Title: Prph – Peripherin in Rattus norvegicus [P21807]

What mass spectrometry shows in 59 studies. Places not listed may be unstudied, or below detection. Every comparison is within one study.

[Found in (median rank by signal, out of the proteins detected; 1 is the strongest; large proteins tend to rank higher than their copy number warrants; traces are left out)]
- INS-1 cells  #17 of 5000 (1 study)
- trigeminal ganglion  #26 of 4800 (1 study)
- cultured neuronal cells  #39 of 6300 (1 study)
- INS-1 832/13 cells  #35 of 3200 (1 study)
- INS-1E cells  #63 of 6300 (2 studies, 56 to 70)
- PC12 cells  #110 of 3600 (3 studies, 73 to 960)
- spinal cord  #380 of 5500 (4 studies, 160 to 1200)
- cochlea  #350 of 2000 (1 study)
- spinal dorsal horn  #350 of 1700 (1 study)
- cerebellar white matter  #620 of 4900 (1 study)
- colon  #510 of 1800 (1 study)
- lateral septum  #860 of 3800 (1 study)
- left atrium  #1100 of 5600 (1 study)
- ependymal cells  #550 of 1100 (1 study)
- right atrium  #1200 of 5700 (1 study)
- C6 cells  #460 of 770 (1 study)
- heart  #1200 of 4200 (9 studies, middle half 750 to 1800)
- brain  #1200 of 3500 (5 studies, 390 to 1500)
- cardiomyocyte-neuron co-culture  #1000 of 2500 (1 study)
- medial prefrontal cortex  #1600 of 4500 (1 study)
- astrocytes  #1500 of 3700 (1 study)
- neurointermediate lobe of pituitary  #2300 of 7400 (2 studies, 1900 to 2700)
- submandibular gland  #2000 of 4700 (1 study)
- hippocampus  #2000 of 4400 (7 studies, 840 to 4300)
- heart ventricle  #1400 of 2100 (1 study)
- nucleus accumbens  #2600 of 5900 (2 studies, 2300 to 2800)
- cerebellum molecular layer  #2400 of 5100 (1 study)
- heart left ventricle  #2100 of 3400 (3 studies, 1300 to 2100)
- right ventricle  #2600 of 5300 (1 study)
- liver  #2200 of 3700 (2 studies, 1500 to 2900)
- frontal cortex  #3100 of 6700 (1 study)
- lung  #3600 of 7600 (2 studies, 3200 to 4000)
- left ventricle  #3200 of 5400 (1 study)

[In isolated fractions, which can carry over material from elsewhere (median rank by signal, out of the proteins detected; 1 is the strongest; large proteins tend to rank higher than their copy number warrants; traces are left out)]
- INS-1E cells, nucleus  #5 of 9300 (1 study)
- PC12 cells, culture medium  #75 of 1600 (2 studies, 10 to 140)
- cultured neuronal cells, culture medium  #290 of 2900 (1 study)

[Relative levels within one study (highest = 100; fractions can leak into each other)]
- left atrium 100, right atrium 39, right ventricle 17, left ventricle 9
- fractions of INS-1E cells: nucleus 100, whole 6, cytoplasm 1, membranes 1

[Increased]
- neonatal rat ventricular myocytes in culture | Tbx18 transduction vs GFP transduction | 2.3x (n=5)

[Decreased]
- secreted proteins in the culture medium of rat PC12 cells | VAMP7 knockout vs wild type | 4.5x (n=3)

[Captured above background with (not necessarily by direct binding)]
- streptavidin pull-downs of pacSph-labelled sphingolipid-protein complexes from Sgpl1-knockout rat Ins1E cells | UV crosslinking vs no UV, after pacSph labelling | 6.2x (n=4, technical repeats)

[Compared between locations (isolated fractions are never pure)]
- Rattus norvegicus | C6 glioma cells vs astrocytes | quantified only in C6 glioma (n=11)
- Rattus norvegicus INS-1E cells | cytoplasm vs total lysate | 24x lower (n=3)
- Rattus norvegicus INS-1E cells | membrane fraction vs total lysate | 76x lower (n=3)
- Rattus norvegicus INS-1E cells | nucleus vs total lysate | 15x higher (n=3)
- heart tissue of rats | left atrium vs left ventricle | 7.3x higher (n=3)
- heart tissue of rats | right atrium vs right ventricle | 2.4x higher (n=3)
- Rattus norvegicus | skeletal muscle vs heart | 3.9x lower (n=8, technical repeats)